== Human U251 glioblastoma cells after 6 days of continuous temozolomide versus untreated cells [1-402 of 2014] ==

U251 glioblastoma cells were kept in continuous temozolomide for six days and compared with untreated cells. By this point the culture is in a drug-tolerant state, before a resistant, proliferating population emerges. Temozolomide methylates DNA, causing replication stress and cell-cycle arrest.

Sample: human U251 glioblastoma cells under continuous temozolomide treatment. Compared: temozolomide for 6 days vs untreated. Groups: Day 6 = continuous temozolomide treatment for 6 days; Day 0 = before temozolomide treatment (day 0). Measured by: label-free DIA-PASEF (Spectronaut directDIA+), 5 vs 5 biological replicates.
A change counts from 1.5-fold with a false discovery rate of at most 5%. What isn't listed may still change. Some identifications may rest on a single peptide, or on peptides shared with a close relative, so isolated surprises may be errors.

Of 7861 proteins compared, 898 were higher and 1116 lower in “Day 6” than in “Day 0”.

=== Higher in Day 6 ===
Alpha-1,6-mannosylglycoprotein 6-beta-N-acetylglucosaminyltransferase B (MGAT5B): 14×; Pleckstrin homology-like domain family A member 2 (PHLDA2): 13×; Cryptochrome-1 (CRY1/CRY2): 11×; SH3 and PX domain-containing protein 2A (SH3PXD2A): 6.7×; Cyclin-dependent kinase inhibitor 1 (CDKN1A): 6.5×; TBC1 domain family member 30 (TBC1D30): 6.4×; Reticulophagy regulator 1 (RETREG1): 6.2×; Zinc finger protein 268 (ZNF268): 5.9×; Inactive glycosyltransferase 25 family member 3 (CERCAM): 5.9×; Membrane protein FAM174A (FAM174A): 5.7×; RING finger protein 11 (RNF11): 5.6×; Brain acid soluble protein 1 (BASP1): 5.5×; Protein sprouty homolog 4 (SPRY4): 5.4×; Lipoprotein lipase (LPL): 5.2×; Pyroglutamyl-peptidase 1 (PGPEP1): 5.2×; Carboxypeptidase E (CPE): 5.2×; Myb/SANT-like DNA-binding domain-containing protein 7 (MSANTD7): 4.9×; FLYWCH-type zinc finger-containing protein 1 (FLYWCH1): 4.7×; Ubiquitin-conjugating enzyme E2 W (UBE2W): 4.7×.
Urokinase-type plasminogen activator (PLAU): 4.6×; SLIT and NTRK-like protein 6 (SLITRK6): 4.6×; Low-density lipoprotein receptor-related protein 12 (LRP12): 4.5×; Nucleoside diphosphate kinase A (NME1): 4.5×; 1-acylglycerol-3-phosphate O-acyltransferase ABHD5 (ABHD5): 4.5×; CKLF-like MARVEL transmembrane domain-containing protein 6 (CMTM6): 4.3×; IQ calmodulin-binding motif-containing protein 1 (IQCB1): 4.2×; Putative uncharacterized protein FLJ40140 (Q8N814): 4.2×; Zinc finger protein 410 (ZNF410): 4.2×; Dolichyl pyrophosphate Man9GlcNAc2 alpha-1,3-glucosyltransferase (ALG6): 4.2×; HLA class I histocompatibility antigen, B alpha chain (HLA-B): 4.2×; Transcription factor Jun (JUN): 4×; Actin, alpha skeletal muscle (ACTA1): 3.9×; Pleckstrin homology-like domain family B member 2 (PHLDB2): 3.9×; Acetyl-coenzyme A thioesterase (ACOT12): 3.8×; Small integral membrane protein 29 (SMIM29): 3.6×; Capping protein, Arp2/3 and myosin-I linker protein 2 (CARMIL2): 3.5×; Protein FAM53C (FAM53C): 3.5×; 14-3-3 protein sigma (SFN): 3.4×.
Programmed cell death 1 ligand 1 (CD274): 3.4×; NGFI-A-binding protein 2 (NAB2): 3.4×; Mitochondrial outer membrane protein SLC25A46 (SLC25A46): 3.3×; Cilia- and flagella-associated protein 58 (CFAP58): 3.3×; Securin (PTTG1): 3.3×; E3 ubiquitin-protein ligase COP1 (COP1): 3.3×; Acid-sensing ion channel 1 (ASIC1): 3.3×; Cytochrome c oxidase subunit 6A1, mitochondrial (COX6A1): 3.3×; Rod outer segment membrane protein 1 (ROM1): 3.2×; Tumor protein p73 (TP73): 3.2×; N-acetylneuraminate-9-phosphate synthase (NANS): 3.2×; Protein S100-A16 (S100A16): 3.2×; Dol-P-Glc:Glc(2)Man(9)GlcNAc(2)-PP-Dol alpha-1,2-glucosyltransferase (ALG10/ALG10B): 3.2×; Integrin beta-3 (ITGB3): 3.2×; Cytoskeleton-associated protein 2 (CKAP2): 3.2×; DCN1-like protein 2 (DCUN1D2): 3.2×; Gamma-interferon-inducible lysosomal thiol reductase (IFI30): 3.2×; Regulator of G-protein signaling 3 (RGS3): 3.1×; Smoothelin (SMTN): 3.1×.
Retinitis pigmentosa 9 protein (RP9): 3.1×; KICSTOR complex protein kaptin (KPTN): 3.1×; High mobility group protein HMGI-C (HMGA2): 3.1×; Signal peptide peptidase-like 2B (SPPL2B): 3.1×; Coenzyme Q-binding protein COQ10 homolog B, mitochondrial (COQ10B): 3.1×; Inositol 1,4,5-trisphosphate receptor-interacting protein (ITPRIP): 3.1×; Tapasin-related protein (TAPBPL): 3.1×; Transcription factor RelB (RELB): 3.1×; 5'-nucleotidase (NT5E): 3.1×; Coronin-2A (CORO2A): 3×; Paralemmin-1 (PALM): 3×; TNF receptor-associated factor 1 (TRAF1): 3×; Solute carrier family 25 member 35 (SLC25A35): 2.9×; Transcription factor E2F8 (E2F8): 2.9×; Transcription factor JunB (JUNB): 2.9×; Sodium channel modifier 1 (SCNM1): 2.8×; Gamma-glutamylaminecyclotransferase (GGACT): 2.8×; Protein lifeguard 3 (TMBIM1): 2.8×; Desumoylating isopeptidase 1 (DESI1): 2.8×.
Serpin H1 (SERPINH1): 2.8×; Kallistatin (SERPINA4): 2.8×; Nck-associated protein 5-like (NCKAP5L): 2.7×; Uncharacterized protein KIAA0513 (KIAA0513): 2.7×; Extracellular matrix protein 1 (ECM1): 2.7×; Sororin (CDCA5): 2.7×; Casein kinase I isoform gamma-1 (CSNK1G1): 2.7×; Guanine nucleotide-binding protein subunit alpha-14 (GNA14): 2.7×; Tastin (TROAP): 2.7×; T-box transcription factor TBX3 (TBX3): 2.7×; Bcl-2-like protein 11 (BCL2L11): 2.7×; E3 ubiquitin-protein ligase RNF170 (RNF170): 2.7×; E3 ubiquitin-protein ligase TRIM41 (TRIM41): 2.7×; CDGSH iron-sulfur domain-containing protein 1 (CISD1): 2.7×; Krueppel-like factor 10 (KLF10): 2.7×; P2X purinoceptor 4 (P2RX4): 2.7×; G2 and S phase-expressed protein 1 (GTSE1): 2.6×; Metaxin-2 (MTX2): 2.6×; sn-1-specific diacylglycerol lipase ABHD11 (ABHD11): 2.6×.
Calcium and integrin-binding protein 1 (CIB1): 2.6×; BRI3-binding protein (BRI3BP): 2.6×; Neuropilin-1 (NRP1): 2.6×; Syntaxin-3 (STX3): 2.6×; FAST kinase domain-containing protein 1, mitochondrial (FASTKD1): 2.6×; Mitogen-activated protein kinase kinase kinase 19 (MAP3K19): 2.6×; Frizzled-3 (FZD3): 2.6×; Cell cycle checkpoint control protein RAD9A (RAD9A): 2.6×; Glutamate-rich protein 6B (ERICH6B): 2.6×; Solute carrier family 35 member G2 (SLC35G2): 2.5×; Neuromodulin (GAP43): 2.5×; Protein FAM83G (FAM83G): 2.5×; RNA polymerase I-specific transcription initiation factor RRN3 (RRN3): 2.5×; Protein FAM9C (FAM9C/FAM9B): 2.5×; Plasmanylethanolamine desaturase 1 (PEDS1): 2.5×; G2/mitotic-specific cyclin-B1 (CCNB1): 2.5×; Nuclear factor interleukin-3-regulated protein (NFIL3): 2.5×; Centrosomal protein 20 (CEP20): 2.5×; Occludin (OCLN): 2.5×.
Dynein axonemal heavy chain 17 (DNAH17): 2.5×; Shugoshin 1 (SGO1): 2.5×; NHL repeat-containing protein 3 (NHLRC3): 2.5×; Arylsulfatase A (ARSA): 2.5×; Ragulator complex protein LAMTOR3 (LAMTOR3): 2.5×; Calmin (CLMN): 2.5×; Nicotinamide/nicotinic acid mononucleotide adenylyltransferase 1 (NMNAT1): 2.5×; Sestrin-2 (SESN2): 2.5×; OTU domain-containing protein 5 (OTUD5): 2.5×; Transmembrane protein 14C (TMEM14C): 2.5×; RNA-binding protein 48 (RBM48): 2.4×; Ribonucleoside-diphosphate reductase subunit M2 (RRM2): 2.4×; Centromere protein R (ITGB3BP): 2.4×; Cell division cycle-associated protein 3 (CDCA3): 2.4×; Mitochondrial import receptor subunit TOM7 homolog (TOMM7): 2.4×; Palmitoyl-protein thioesterase ABHD10, mitochondrial (ABHD10): 2.4×; Separin (ESPL1): 2.4×; Beta-catenin-interacting protein 1 (CTNNBIP1): 2.4×; Geminin (GMNN): 2.4×.
ELL-associated factor 2 (EAF2/EAF1): 2.4×; V-type proton ATPase 116 kDa subunit a 3 (TCIRG1): 2.4×; F-BAR and double SH3 domains protein 1 (FCHSD1): 2.4×; Vesicle transport through interaction with t-SNAREs homolog 1A (VTI1A): 2.4×; Acyl-CoA dehydrogenase family member 10 (ACAD10): 2.4×; Coiled-coil domain-containing protein 90B, mitochondrial (CCDC90B): 2.4×; Lysosomal alpha-mannosidase (MAN2B1): 2.4×; Putative ribosome-binding factor A, mitochondrial (RBFA): 2.4×; Ufm1-specific protease 1 (UFSP1): 2.4×; Selenide, water dikinase 2 (SEPHS2): 2.4×; NADH dehydrogenase [ubiquinone] iron-sulfur protein 3, mitochondrial (NDUFS3): 2.4×; ATPase inhibitor, mitochondrial (ATP5IF1): 2.4×; Stromal interaction molecule 1 (STIM1): 2.4×; DNA-directed RNA polymerase II subunit RPB11-a (POLR2J/POLR2J2/POLR2J3): 2.3×; Heme-binding protein 1 (HEBP1): 2.3×; Collagen alpha-1(XVII) chain (COL17A1): 2.3×; Phosphoinositide 3-kinase adapter protein 1 (PIK3AP1): 2.3×; Bax inhibitor 1 (TMBIM6): 2.3×; tRNA methyltransferase 10 homolog A (TRMT10A): 2.3×.
Rab GTPase-activating protein 1-like (RABGAP1L): 2.3×; SCL-interrupting locus protein (STIL): 2.3×; Anoctamin-8 (ANO8): 2.3×; Protein LRATD2 (LRATD2): 2.3×; Homeobox protein Hox-C13 (HOXC13): 2.3×; Ubiquitin-like modifier-activating enzyme 7 (UBA7): 2.3×.

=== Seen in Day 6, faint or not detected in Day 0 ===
Single Ig IL-1-related receptor (SIGIRR): 5/5 replicates; Phospholipid phosphatase-related protein type 4 (PLPPR4): 5/5 replicates; Claudin-1 (CLDN1): 4/5 replicates; Sodium- and chloride-dependent taurine transporter (SLC6A6): 5/5 replicates; Fos-related antigen 1 (FOSL1): 5/5 replicates; Early growth response protein 1 (EGR1): 5/5 replicates; Plasminogen activator inhibitor 1 (SERPINE1): 5/5 replicates; Carbohydrate sulfotransferase 11 (CHST11): 5/5 replicates; AP-3 complex subunit beta-2 (AP3B2): 4/5 replicates; Poly(rC)-binding protein 3 (PCBP3): 4/5 replicates; Serine/threonine-protein phosphatase 4 regulatory subunit 4 (PPP4R4): 4/5 replicates; Single-strand DNA endonuclease ASTE1 (ASTE1): 5/5 replicates; Nuclear body protein SP140 (SP140): 4/5 replicates; Transcription factor HES-1 (HES1): 5/5 replicates; V-type proton ATPase subunit G 2 (ATP6V1G2): 5/5 replicates; Immunoglobulin-like domain-containing receptor 2 (ILDR2): 4/5 replicates; CD99 antigen-like protein 2 (CD99L2): 5/5 replicates; Transcription factor 19 (TCF19): 5/5 replicates; D-aspartate oxidase (DDO): 4/5 replicates; Mediator of RNA polymerase II transcription subunit 29 (MED29): 5/5 replicates; Small integral membrane protein 7 (SMIM7): 5/5 replicates; PiggyBac transposable element-derived protein 5 (PGBD5): 4/5 replicates; mRNA decay activator protein ZFP36 (ZFP36): 5/5 replicates.
Cathepsin O (CTSO): 5/5 replicates; E3 ubiquitin-protein ligase HACE1 (HACE1): 4/5 replicates; Heat shock factor-binding protein 1 (HSBP1): 4/5 replicates.

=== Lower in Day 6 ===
Serine incorporator 5 (SERINC5): 18×; Guanine nucleotide-binding protein G(I)/G(S)/G(T) subunit beta-1 (GNB1): 17×; MICOS complex subunit MIC10 (MICOS10): 13×; NACHT, LRR and PYD domains-containing protein 13 (NLRP13): 13×; Transmembrane protein 100 (TMEM100): 13×; U6 snRNA-associated Sm-like protein LSm7 (LSM7): 12×; Stearoyl-CoA desaturase (SCD): 12×; U6 snRNA-associated Sm-like protein LSm3 (LSM3): 10×; GRB2-related adapter protein (GRAP): 8.6×; Pleiotrophin (PTN): 8.2×; CD59 glycoprotein (CD59): 7.8×; Programmed cell death protein 4 (PDCD4): 7.2×; Twisted gastrulation protein homolog 1 (TWSG1): 7×; Adenosine receptor A1 (ADORA1): 6.9×; Baculoviral IAP repeat-containing protein 5 (BIRC5): 6.9×; Endonuclease G, mitochondrial (ENDOG): 6.6×.
Dynein light chain Tctex-type 3 (DYNLT3): 6.4×; Rho guanine nucleotide exchange factor 6 (ARHGEF6): 6×; Profilin-2 (PFN2): 6×; Acyl-CoA 6-desaturase (FADS2): 6×; Squalene synthase (FDFT1): 5.7×; E3 ubiquitin-protein ligase RNF139 (RNF139): 5.6×; Insulin-like growth factor-binding protein 2 (IGFBP2): 5.5×; Small nuclear ribonucleoprotein Sm D3 (SNRPD3): 5.4×; FHF complex subunit HOOK-interacting protein 2B (FHIP2B): 5.3×; ER membrane protein complex subunit 6 (EMC6): 5.3×; DNA-directed RNA polymerase I subunit RPA12 (POLR1H): 5.1×; Very-long-chain (3R)-3-hydroxyacyl-CoA dehydratase 2 (HACD2): 5×; MOB kinase activator 2 (MOB2): 4.9×; Alpha- and gamma-adaptin-binding protein p34 (AAGAB): 4.8×; Destrin (DSTN): 4.8×; Neuronal membrane glycoprotein M6-a (GPM6A): 4.7×.
DNA-directed RNA polymerases I, II, and III subunit RPABC5 (POLR2L): 4.6×; F-box/LRR-repeat protein 20 (FBXL20): 4.6×; Cobalamin trafficking protein CblD (MMADHC): 4.5×; Corepressor interacting with RBPJ 1 (CIR1): 4.5×; Receptor-type tyrosine-protein phosphatase zeta (PTPRZ1): 4.5×; WD repeat-containing protein 41 (WDR41): 4.5×; Synaptophysin-like protein 1 (SYPL1): 4.5×; Vesicle-trafficking protein SEC22a (SEC22A): 4.4×; Phosphoglycerate kinase 2 (PGK2): 4.3×; Large ribosomal subunit protein bL34m (MRPL34): 4.3×; Mitochondrial intermembrane space import and assembly protein 40 (CHCHD4): 4.3×; Adenylate cyclase type 4 (ADCY4): 4.2×; Coiled-coil-helix-coiled-coil-helix domain-containing protein 5 (CHCHD5): 4.2×; MORF4 family-associated protein 1 (MRFAP1): 4.2×; Coatomer subunit zeta-1 (COPZ1): 4.2×; Natural resistance-associated macrophage protein 2 (SLC11A2): 4.2×.
Protein BUD31 homolog (BUD31): 4.2×; Zinc finger X-chromosomal protein (ZFX): 4.2×; Mitochondrial assembly of ribosomal large subunit protein 1 (MALSU1): 4.1×; Zinc transporter 7 (SLC30A7): 4.1×; Agrin (AGRN): 4.1×; Protein kinase C eta type (PRKCH/PRKCE): 4.1×; Alpha-tectorin (TECTA): 4×; Protein JTB (JTB): 4×; Dol-P-Man:Man(5)GlcNAc(2)-PP-Dol alpha-1,3-mannosyltransferase (ALG3): 4×; Ras-related protein Rab-5B (RAB5B): 4×; Translocon-associated protein subunit alpha (SSR1): 4×; Phytanoyl-CoA hydroxylase-interacting protein (PHYHIP): 3.9×; Golgi apparatus protein 1 (GLG1): 3.9×; Zinc finger protein 22 (ZNF22): 3.9×; Vitamin K epoxide reductase complex subunit 1-like protein 1 (VKORC1L1): 3.9×; VWFA and cache domain-containing protein 1 (CACHD1): 3.9×.
UPF0235 protein C15orf40 (C15orf40): 3.9×; Solute carrier family 49 member 4 (SLC49A4): 3.9×; Transmembrane protein 39B (TMEM39B): 3.9×; DNA polymerase epsilon subunit 4 (POLE4): 3.9×; Thioredoxin domain-containing protein 5 (TXNDC5): 3.9×; Nuclear envelope phosphatase-regulatory subunit 1 (CNEP1R1): 3.8×; Vacuolar ATPase assembly integral membrane protein VMA21 (VMA21): 3.8×; CCAAT/enhancer-binding protein alpha (CEBPA): 3.8×; THAP domain-containing protein 11 (THAP11): 3.8×; Serine/threonine-protein phosphatase 2A catalytic subunit alpha isoform (PPP2CA): 3.7×; DALR anticodon-binding domain-containing protein 3 (DALRD3): 3.6×; Protein SHQ1 homolog (SHQ1): 3.6×; Polyisoprenoid diphosphate/phosphate phosphohydrolase PLPP6 (PLPP6): 3.6×; Probable RNA/DNA demethylase ALKBH6 (ALKBH6): 3.6×; Adenine DNA glycosylase (MUTYH): 3.6×; Transmembrane protein 50B (TMEM50B): 3.6×.
mRNA decay activator protein ZFP36L1 (ZFP36L1): 3.6×; Eukaryotic elongation factor 2 kinase (EEF2K): 3.6×; Tripartite motif-containing protein 6 (TRIM6): 3.6×; Cofilin-1 (CFL1): 3.6×; Kelch-like protein 5 (KLHL5): 3.6×; tRNA N(3)-cytidine methyltransferase METTL2A (METTL2A): 3.6×; Histone H1.2 (H1-2): 3.5×; Fatty acyl-CoA reductase 1 (FAR1): 3.5×; DNA polymerase lambda (POLL): 3.5×; Optic atrophy 3 protein (OPA3): 3.5×; N-acetyltransferase ESCO2 (ESCO2): 3.5×; Bis(5'-nucleosyl)-tetraphosphatase [asymmetrical] (NUDT2): 3.5×; NAD-dependent protein deacylase sirtuin-6 (SIRT6): 3.4×; tRNA (guanine(6)-N(2))-methyltransferase THUMP3 (THUMPD3): 3.4×; Copper homeostasis protein cutC homolog (CUTC): 3.4×; DDB1- and CUL4-associated factor 8 (DCAF8): 3.4×.
Small ribosomal subunit protein eS12 (RPS12): 3.4×; Ras-related protein Rab-22A (RAB22A): 3.4×; Tetraspanin-14 (TSPAN14): 3.4×; Zinc finger protein 195 (ZNF195): 3.4×; tRNA (cytidine(32)/guanosine(34)-2'-O)-methyltransferase (FTSJ1): 3.3×; Ectoderm-neural cortex protein 1 (ENC1): 3.3×; BTB/POZ domain-containing protein 1 (BTBD1): 3.3×; Nucleoporin Nup37 (NUP37): 3.3×; Transmembrane protein 177 (TMEM177): 3.3×; Hairy/enhancer-of-split related with YRPW motif protein 1 (HEY1): 3.3×; UDP-N-acetylglucosamine--dolichyl-phosphate N-acetylglucosaminephosphotransferase (DPAGT1): 3.3×; Cadherin EGF LAG seven-pass G-type receptor 2 (CELSR2): 3.3×; Regulator of G-protein signaling 20 (RGS20): 3.3×; Adenosine 3'-phospho 5'-phosphosulfate transporter 1 (SLC35B2): 3.3×; E3 ubiquitin-protein ligase RNF181 (RNF181): 3.2×; NADH dehydrogenase [ubiquinone] 1 alpha subcomplex assembly factor 8 (NDUFAF8): 3.2×.
GPI ethanolamine phosphate transferase 1 (PIGN): 3.2×; Kelch-like protein 9 (KLHL9): 3.2×; Protein CBFA2T2 (CBFA2T2): 3.2×; Hydroxymethylglutaryl-CoA synthase, cytoplasmic (HMGCS1): 3.2×; GSK3B-interacting protein (GSKIP): 3.2×; Nuclear transport factor 2 (NUTF2): 3.2×; Ubiquitin-like protein 5 (UBL5): 3.1×; Stimulator of interferon genes protein (STING1): 3.1×; Ribonuclease P protein subunit p21 (RPP21): 3.1×; Inositol-tetrakisphosphate 1-kinase (ITPK1): 3.1×; Poly(rC)-binding protein 4 (PCBP4): 3.1×; G1/S-specific cyclin-D3 (CCND3): 3.1×; Protein-lysine N-trimethyltransferase SMYD5 (SMYD5): 3.1×; Reactive oxygen species modulator 1 (ROMO1): 3.1×; N-terminal Xaa-Pro-Lys N-methyltransferase 1 (NTMT1): 3.1×; Ubiquitin-ribosomal protein eL40 fusion protein (UBA52): 3.1×.
Caspase recruitment domain-containing protein 19 (CARD19): 3.1×; Ankyrin repeat and SOCS box protein 9 (ASB9): 3.1×; Disintegrin and metalloproteinase domain-containing protein 9 (ADAM9): 3.1×; Polyprenal reductase (SRD5A3): 3×; Ataxin-7-like protein 3B (ATXN7L3B): 3×; Large ribosomal subunit protein eL30 (RPL30): 3×; Lysine-specific histone demethylase 2 (KDM1B): 3×; Interferon gamma receptor 1 (IFNGR1): 3×; C-X-C motif chemokine 14 (CXCL14): 3×; GTPase NRas (NRAS): 3×; Collagen alpha-1(XVIII) chain (COL18A1): 3×; Tubulin-specific chaperone E (TBCE): 3×; CD151 antigen (CD151): 3×; Proteasome assembly chaperone 3 (PSMG3): 3×; Quinone oxidoreductase-like protein 1 (CRYZL1): 3×; Cytochrome c oxidase assembly factor 4 homolog, mitochondrial (COA4): 3×.
Serine/threonine-protein kinase MRCK gamma (CDC42BPG): 3×; Follistatin-related protein 1 (FSTL1): 3×; Golgi pH regulator A (GPR89A/GPR89B): 3×; Cholinephosphotransferase 1 (CHPT1): 3×; Nuclear transcription factor Y subunit alpha (NFYA): 3×; Large ribosomal subunit protein eL43 (RPL37A): 3×; Cytochrome b (MT-CYB): 2.9×; Importin-4 (IPO4): 2.9×; Retinoblastoma-like protein 2 (RBL2): 2.9×; Epithelial discoidin domain-containing receptor 1 (DDR1): 2.9×; E3 ubiquitin-protein ligase RNF114 (RNF114): 2.9×; Transmembrane protein 50A (TMEM50A): 2.9×; Cytochrome b-c1 complex subunit 6, mitochondrial (UQCRH): 2.9×; Cytohesin-3 (CYTH3): 2.9×; Runt-related transcription factor 2 (RUNX2): 2.9×.

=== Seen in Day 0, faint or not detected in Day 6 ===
Sigma intracellular receptor 2 (TMEM97): 5/5 replicates; Glutathione S-transferase C-terminal domain-containing protein (GSTCD): 5/5 replicates; Catechol O-methyltransferase domain-containing protein 1 (COMTD1): 5/5 replicates; Transmembrane protein 141 (TMEM141): 4/5 replicates; Fibroblast growth factor receptor 1 (FGFR1): 5/5 replicates; N-acetylgalactosamine kinase (GALK2): 4/5 replicates; Mitochondrial nicotinamide adenine dinucleotide transporter SLC25A52 (SLC25A52/SLC25A51): 5/5 replicates; Transcription factor HIVEP2 (HIVEP2): 4/5 replicates; Receptor-type tyrosine-protein phosphatase N2 (PTPRN2): 5/5 replicates; Ras-related protein Rab-30 (RAB30): 5/5 replicates; Protein NDRG4 (NDRG4): 5/5 replicates; CXXC-type zinc finger protein 5 (CXXC5): 5/5 replicates; Protein rogdi homolog (ROGDI): 5/5 replicates; DNA annealing helicase and endonuclease ZRANB3 (ZRANB3): 5/5 replicates; Ras association domain-containing protein 4 (RASSF4): 5/5 replicates; Netrin receptor UNC5C (UNC5C): 5/5 replicates; NADH dehydrogenase (ubiquinone) complex I, assembly factor 6 (NDUFAF6): 5/5 replicates; BTB/POZ domain-containing protein KCTD21 (KCTD21): 5/5 replicates; E3 ubiquitin-protein ligase TTC3 (TTC3): 5/5 replicates; Lethal(3)malignant brain tumor-like protein 2 (L3MBTL2): 4/5 replicates; Zinc finger BED domain-containing protein 4 (ZBED4): 5/5 replicates; Carbohydrate deacetylase (YDJC): 4/5 replicates; Retinoic acid receptor RXR-alpha (RXRA/RXRG): 5/5 replicates; rRNA N(6)-adenosine-methyltransferase ZCCHC4 (ZCCHC4): 5/5 replicates; Retinoic acid receptor alpha (RARA/RARG): 5/5 replicates; Homer protein homolog 2 (HOMER2): 5/5 replicates; Guided entry of tail-anchored proteins factor 1 (GET1): 4/5 replicates; DNA-binding protein inhibitor ID-3 (ID3): 5/5 replicates; Ankyrin repeat domain-containing protein 49 (ANKRD49): 5/5 replicates; PR domain zinc finger protein 15 (PRDM15): 5/5 replicates.
Histone-lysine N-methyltransferase, H3 lysine-79 specific (DOT1L): 5/5 replicates; Heat shock 70 kDa protein 6 (HSPA6): 4/5 replicates; Calpain-6 (CAPN6): 5/5 replicates; Ornithine decarboxylase (ODC1): 5/5 replicates; DnaJ homolog subfamily C member 25 (DNAJC25): 5/5 replicates; Zinc finger protein 40 (HIVEP1/HIVEP3): 4/5 replicates; Kelch-like protein 25 (KLHL25): 5/5 replicates; Solute carrier family 35 member B1 (SLC35B1): 5/5 replicates; F-box/LRR-repeat protein 8 (FBXL8): 5/5 replicates; Tubulin alpha-4A chain (TUBA4A): 5/5 replicates; Differentially expressed in FDCP 8 homolog (DEF8): 5/5 replicates; Leucine-rich repeat and fibronectin type III domain-containing protein 1 (LRFN1): 5/5 replicates; ATPase SWSAP1 (SWSAP1): 4/5 replicates; Ras and Rab interactor 2 (RIN2): 5/5 replicates; Guanine nucleotide exchange factor C9orf72 (C9orf72): 5/5 replicates; Fatty acid desaturase 3 (FADS3): 5/5 replicates; Tetraspanin-2 (TSPAN2): 5/5 replicates; Leucine zipper putative tumor suppressor 2 (LZTS2): 5/5 replicates; 3-oxoacyl-[acyl-carrier-protein] reductase (CBR4): 5/5 replicates; 1-phosphatidylinositol 4,5-bisphosphate phosphodiesterase delta-4 (PLCD4): 5/5 replicates; RCC1 and BTB domain-containing protein 1 (RCBTB1): 5/5 replicates; NACHT, LRR and PYD domains-containing protein 9 (NLRP9): 4/5 replicates; Ral GTPase-activating protein subunit alpha-1 (RALGAPA1): 5/5 replicates; DNA repair protein RAD51 homolog 4 (RAD51D): 5/5 replicates; Leucine zipper putative tumor suppressor 3 (LZTS3): 4/5 replicates; Histone acetyltransferase KAT2A (KAT2A): 4/5 replicates; Centrosomal protein of 72 kDa (CEP72): 5/5 replicates; Diacylglycerol kinase theta (DGKQ): 4/5 replicates; DNA (cytosine-5)-methyltransferase 3B (DNMT3B): 5/5 replicates.

Stress and arrest proteins rise strongly, including p21 (CDKN1A), sestrin-2 and the ER-phagy receptor RETREG1. The immediate-early factors EGR1 and FOSL1, and PAI-1 (SERPINE1), are detected only in treated cells. Survivin (BIRC5) and the lipid desaturases SCD and FADS2 fall several-fold, consistent with reduced mitosis and lipid remodelling.